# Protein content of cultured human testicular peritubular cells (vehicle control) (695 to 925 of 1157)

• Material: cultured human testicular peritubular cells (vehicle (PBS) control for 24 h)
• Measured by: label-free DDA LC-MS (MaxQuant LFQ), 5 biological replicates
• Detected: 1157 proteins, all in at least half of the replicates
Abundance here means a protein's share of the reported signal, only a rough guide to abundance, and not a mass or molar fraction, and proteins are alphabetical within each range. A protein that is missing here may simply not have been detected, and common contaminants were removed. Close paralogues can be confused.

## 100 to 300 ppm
Symbol	Protein id	Protein
ACAT2	Q9BWD1	Acetyl-CoA acetyltransferase, cytosolic
ALDH1A1	P00352	Aldehyde dehydrogenase 1A1
BCLAF1	Q9NYF8	Bcl-2-associated transcription factor 1
CAPNS1	P04632	Calpain small subunit 1
CAT	P04040	Catalase
CTSC	P53634	Dipeptidyl peptidase 1
DAB2	P98082	Disabled homolog 2
DDT/DDTL	P30046	D-dopachrome decarboxylase
DENR	O43583	Density-regulated protein
EIF4B	P23588	Eukaryotic translation initiation factor 4B
EIF6	P56537	Eukaryotic translation initiation factor 6
ETFB	P38117	Electron transfer flavoprotein subunit beta
FUBP1	Q96AE4	Far upstream element-binding protein 1
GPX8	Q8TED1	Probable glutathione peroxidase 8
GSTK1	Q9Y2Q3	Glutathione S-transferase kappa 1
HNRNPUL1	Q9BUJ2	Heterogeneous nuclear ribonucleoprotein U-like protein 1
KLC1	Q07866	Kinesin light chain 1
LAMC1	P11047	Laminin subunit gamma-1
MAPK1	P28482	Mitogen-activated protein kinase 1
MESD	Q14696	LRP chaperone MESD
MYL1/MYL3	P05976	Myosin light chain 1/3, skeletal muscle isoform
NANS	Q9NR45	N-acetylneuraminate-9-phosphate synthase
NDUFS1	P28331	NADH-ubiquinone oxidoreductase 75 kDa subunit, mitochondrial
NUDT5	Q9UKK9	ADP-sugar pyrophosphatase
PAK2	Q13177	Serine/threonine-protein kinase PAK 2
PDCD5	O14737	Programmed cell death protein 5
PGLS	O95336	6-phosphogluconolactonase
PRPF19	Q9UMS4	Pre-mRNA-processing factor 19
PSMA4	P25789	Proteasome subunit alpha type-4
PSMB5	P28074	Proteasome subunit beta type-5
PSMC4	P43686	26S proteasome regulatory subunit 6B
PSMD2	Q13200	26S proteasome non-ATPase regulatory subunit 2
PYGL	P06737	Glycogen phosphorylase, liver form
RAB6A/RAB6B	P20340	Ras-related protein Rab-6A
RPL35A	P18077	Large ribosomal subunit protein eL33
RPL36	Q9Y3U8	Large ribosomal subunit protein eL36
SKP1	P63208	S-phase kinase-associated protein 1
SPARC	P09486	SPARC
SRM	P19623	Spermidine synthase
TMEM43	Q9BTV4	Transmembrane protein 43
TOMM70	O94826	Mitochondrial import receptor subunit TOM70
UBE2I	P63279	SUMO-conjugating enzyme UBC9
VASP	P50552	Vasodilator-stimulated phosphoprotein
YAP1	P46937	Transcriptional coactivator YAP1

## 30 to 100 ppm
Gene name	Protein id	Name
ACAA2	P42765	3-ketoacyl-CoA thiolase, mitochondrial
ACTR1A/ACTR1B	P61163	Alpha-centractin
ADD3	Q9UEY8	Gamma-adducin
AIFM1	O95831	Apoptosis-inducing factor 1, mitochondrial
AKR7A2	O43488	Aflatoxin B1 aldehyde reductase member 2
ALDH18A1	P54886	Delta-1-pyrroline-5-carboxylate synthase
ALDH7A1	P49419	Alpha-aminoadipic semialdehyde dehydrogenase
ALYREF	Q86V81	THO complex subunit 4
ANP32B	Q92688	Acidic leucine-rich nuclear phosphoprotein 32 family member B
ANXA11	P50995	Annexin A11
AP3B1	O00203	AP-3 complex subunit beta-1
APEH	P13798	Acylamino-acid-releasing enzyme
ARF4	P18085	ADP-ribosylation factor 4
ARPC2	O15144	Actin-related protein 2/3 complex subunit 2
ARPC4	P59998	Actin-related protein 2/3 complex subunit 4
ATOX1	O00244	Copper transport protein ATOX1
BAX	Q07812	Apoptosis regulator BAX
BIN1	O00499	Myc box-dependent-interacting protein 1
BZW1	Q7L1Q6	eIF5-mimic protein 2
CACYBP	Q9HB71	Calcyclin-binding protein
CBR3	O75828	Carbonyl reductase [NADPH] 3
CHCHD3	Q9NX63	MICOS complex subunit MIC19
COPE	O14579	Coatomer subunit epsilon
COPS4	Q9BT78	COP9 signalosome complex subunit 4
COPZ1	P61923	Coatomer subunit zeta-1
CTNNB1	P35222	Catenin beta-1
CUTA	O60888	Protein CutA
CYCS	P99999	Cytochrome c
DAZAP1	Q96EP5	DAZ-associated protein 1
DCTN1	Q14203	Dynactin subunit 1
DDX1	Q92499	ATP-dependent RNA helicase DDX1
DDX3X/DDX3Y	O00571	ATP-dependent RNA helicase DDX3X
DDX5	P17844	Probable ATP-dependent RNA helicase DDX5
DHX9	Q08211	ATP-dependent RNA helicase A
DIABLO	Q9NR28	Diablo IAP-binding mitochondrial protein
DNAJB11	Q9UBS4	DnaJ homolog subfamily B member 11
EFTUD2	Q15029	116 kDa U5 small nuclear ribonucleoprotein component
EGFR	P00533	Epidermal growth factor receptor
EIF1AX/EIF1AY	P47813	Eukaryotic translation initiation factor 1A, X-chromosomal
EIF2A	Q9BY44	Eukaryotic translation initiation factor 2A
EIF3B	P55884	Eukaryotic translation initiation factor 3 subunit B
EIF3C/EIF3CL	Q99613	Eukaryotic translation initiation factor 3 subunit C
EIF3G	O75821	Eukaryotic translation initiation factor 3 subunit G
EIF3H	O15372	Eukaryotic translation initiation factor 3 subunit H
EIF4G1	Q04637	Eukaryotic translation initiation factor 4 gamma 1
ELAVL1	Q15717	ELAV-like protein 1
EMD	P50402	Emerin
ENG	P17813	Endoglin
ENSA/ARPP19	O43768	Alpha-endosulfine
EPHX1	P07099	Epoxide hydrolase 1
ERO1A	Q96HE7	ERO1-like protein alpha
ESYT1	Q9BSJ8	Extended synaptotagmin-1
ESYT2	A0FGR8	Extended synaptotagmin-2
ETF1	P62495	Eukaryotic peptide chain release factor subunit 1
EWSR1	Q01844	RNA-binding protein EWS
FAM120A	Q9NZB2	Constitutive coactivator of PPAR-gamma-like protein 1
FAM3C	Q92520	Protein FAM3C
FAU	P62861	Ubiquitin-like FUBI-ribosomal protein eS30 fusion protein
FDPS	P14324	Farnesyl pyrophosphate synthase
FDXR	P22570	NADPH:adrenodoxin oxidoreductase, mitochondrial
FKBP11	Q9NYL4	Peptidyl-prolyl cis-trans isomerase FKBP11
FKBP2	P26885	Peptidyl-prolyl cis-trans isomerase FKBP2
FKBP3	Q00688	Peptidyl-prolyl cis-trans isomerase FKBP3
FLOT2	Q14254	Flotillin-2
FTL	P02792	Ferritin light chain
FYCO1	Q9BQS8	FYVE and coiled-coil domain-containing protein 1
G3BP1	Q13283	Ras GTPase-activating protein-binding protein 1
GATD3	P0DPI2	Glutamine amidotransferase-like class 1 domain-containing protein 3, mitochondrial
GCLM	P48507	Glutamate--cysteine ligase regulatory subunit
GLOD4	Q9HC38	Glyoxalase domain-containing protein 4
GLS	O94925	Glutaminase kidney isoform, mitochondrial
GPX1	P07203	Glutathione peroxidase 1
GSTM3	P21266	Glutathione S-transferase Mu 3
GUK1	Q16774	Guanylate kinase
HARS1	P12081	Histidine--tRNA ligase, cytoplasmic
HEBP2	Q9Y5Z4	Heme-binding protein 2
HMGB2	P26583	High mobility group protein B2
HMGCL/HMGCLL1	P35914	Hydroxymethylglutaryl-CoA lyase, mitochondrial
HMOX1	P09601	Heme oxygenase 1
HNRNPF	P52597	Heterogeneous nuclear ribonucleoprotein F
IARS1	P41252	Isoleucine--tRNA ligase, cytoplasmic
IDH2	P48735	Isocitrate dehydrogenase [NADP], mitochondrial
IKBIP	Q70UQ0	Inhibitor of nuclear factor kappa-B kinase-interacting protein
ILF2	Q12905	Interleukin enhancer-binding factor 2
IVD	P26440	Isovaleryl-CoA dehydrogenase, mitochondrial
KCTD12	Q96CX2	BTB/POZ domain-containing protein KCTD12
LAMTOR5	O43504	Ragulator complex protein LAMTOR5
LAP3	P28838	Cytosol aminopeptidase
LARS1	Q9P2J5	Leucine--tRNA ligase, cytoplasmic
LGALS3BP	Q08380	Galectin-3-binding protein
LGMN	Q99538	Legumain
LPP	Q93052	Lipoma-preferred partner
ME1	P48163	NADP-dependent malic enzyme
MGST1	P10620	Microsomal glutathione S-transferase 1
MYH2/MYH1	Q9UKX2	Myosin-2
NACA	Q13765	Nascent polypeptide-associated complex subunit alpha
NAMPT	P43490	Nicotinamide phosphoribosyltransferase
NAP1L4	Q99733	Nucleosome assembly protein 1-like 4
NAPA	P54920	Alpha-soluble NSF attachment protein
NARS1	O43776	Asparagine--tRNA ligase, cytoplasmic
NDRG1	Q92597	Protein NDRG1
NEDD8	Q15843	Ubiquitin-like protein NEDD8
NENF	Q9UMX5	Neudesin
NOP56	O00567	Nucleolar protein 56
OLA1	Q9NTK5	Obg-like ATPase 1
OPTN	Q96CV9	Optineurin
OTUB1	Q96FW1	Ubiquitin thioesterase OTUB1
PABPN1	Q86U42	Polyadenylate-binding protein 2
PAICS	P22234	Bifunctional phosphoribosylaminoimidazole carboxylase/phosphoribosylaminoimidazole succinocarboxamide synthetase
PCNA	P12004	Proliferating cell nuclear antigen
PDAP1	Q13442	28 kDa heat- and acid-stable phosphoprotein
PDLIM3	Q53GG5	PDZ and LIM domain protein 3
PEPD	P12955	Xaa-Pro dipeptidase
PFDN1	O60925	Prefoldin subunit 1
PFDN2	Q9UHV9	Prefoldin subunit 2
PFDN5	Q99471	Prefoldin subunit 5
PICALM	Q13492	Phosphatidylinositol-binding clathrin assembly protein
PLD3	Q8IV08	5'-3' exonuclease PLD3
PLOD3	O60568	Multifunctional procollagen lysine hydroxylase and glycosyltransferase LH3
PPP1CA	P62136	Serine/threonine-protein phosphatase PP1-alpha catalytic subunit
PPP1R18	Q6NYC8	Phostensin
PPP2CB/PPP2CA	P62714	Serine/threonine-protein phosphatase 2A catalytic subunit beta isoform
PRR14L	Q5THK1	Protein PRR14L
PSMA2	P25787	Proteasome subunit alpha type-2
PSMB1	P20618	Proteasome subunit beta type-1
PSMB4	P28070	Proteasome subunit beta type-4
PSMD14	O00487	26S proteasome non-ATPase regulatory subunit 14
PSMD7	P51665	26S proteasome non-ATPase regulatory subunit 7
PSME1	Q06323	Proteasome activator complex subunit 1
PSPC1	Q8WXF1	Paraspeckle component 1
PTPN11	Q06124	Tyrosine-protein phosphatase non-receptor type 11
PYGB	P11216	Glycogen phosphorylase, brain form
PYM1	Q9BRP8	Partner of Y14 and mago
RAB14	P61106	Ras-related protein Rab-14
RAB1B	Q9H0U4	Ras-related protein Rab-1B
RAB5C	P51148	Ras-related protein Rab-5C
RBBP4	Q09028	Histone-binding protein RBBP4
RBM3	P98179	RNA-binding protein 3
RBM8A	Q9Y5S9	RNA-binding protein 8A
RBX1	P62877	E3 ubiquitin-protein ligase RBX1
RPL18A	Q02543	Large ribosomal subunit protein eL20
RPS15A	P62244	Small ribosomal subunit protein uS8
RPS26	P62854	Small ribosomal subunit protein eS26
RPS28	P62857	Small ribosomal subunit protein eS28
RRAS2	P62070	Ras-related protein R-Ras2
S100A16	Q96FQ6	Protein S100-A16
SARS1	P49591	Serine--tRNA ligase, cytoplasmic
SDHB	P21912	Succinate dehydrogenase [ubiquinone] iron-sulfur subunit, mitochondrial
SEC23A	Q15436	Protein transport protein Sec23A
SEC62	Q99442	Translocation protein SEC62
SERBP1	Q8NC51	SERPINE1 mRNA-binding protein 1
SF3B1	O75533	Splicing factor 3B subunit 1
SF3B3	Q15393	Splicing factor 3B subunit 3
SH3GLB1	Q9Y371	Endophilin-B1
SNRNP70	P08621	U1 small nuclear ribonucleoprotein 70 kDa
SNX12	Q9UMY4	Sorting nexin-12
SRP72	O76094	Signal recognition particle subunit SRP72
SRP9	P49458	Signal recognition particle 9 kDa protein
SRSF7	Q16629	Serine/arginine-rich splicing factor 7
STAT3	P40763	Signal transducer and activator of transcription 3
SUCLA2	Q9P2R7	Succinate--CoA ligase [ADP-forming] subunit beta, mitochondrial
SUCLG2	Q96I99	Succinate--CoA ligase [GDP-forming] subunit beta, mitochondrial
TAX1BP3	O14907	Tax1-binding protein 3
TCEA1	P23193	Transcription elongation factor A protein 1
TFRC	P02786	Transferrin receptor protein 1
THBS1	P07996	Thrombospondin-1
THRAP3	Q9Y2W1	Thyroid hormone receptor-associated protein 3
TIMM9	Q9Y5J7	Mitochondrial import inner membrane translocase subunit Tim9
TMOD3	Q9NYL9	Tropomodulin-3
TMPO	P42167	Lamina-associated polypeptide 2, isoforms beta/gamma
TNKS1BP1	Q9C0C2	182 kDa tankyrase-1-binding protein
TOM1	O60784	Target of Myb1 membrane trafficking protein
TOR1AIP1	Q5JTV8	Torsin-1A-interacting protein 1
TPM1	P09493	Tropomyosin alpha-1 chain
TPP2	P29144	Tripeptidyl-peptidase 2
TPR	P12270	Nucleoprotein TPR
TRA2B	P62995	Transformer-2 protein homolog beta
TUBA1A/TUBA3D/TUBA3C/…	Q71U36	Tubulin alpha-1A chain
TUBA1C	Q9BQE3	Tubulin alpha-1C chain
TUBB3	Q13509	Tubulin beta-3 chain
TWF2	Q6IBS0	Twinfilin-2
TXLNA	P40222	Alpha-taxilin
USP14	P54578	Ubiquitin carboxyl-terminal hydrolase 14
UTRN	P46939	Utrophin
VARS1	P26640	Valine--tRNA ligase
VDAC3	Q9Y277	Non-selective voltage-gated ion channel VDAC3
VPS35	Q96QK1	Vacuolar protein sorting-associated protein 35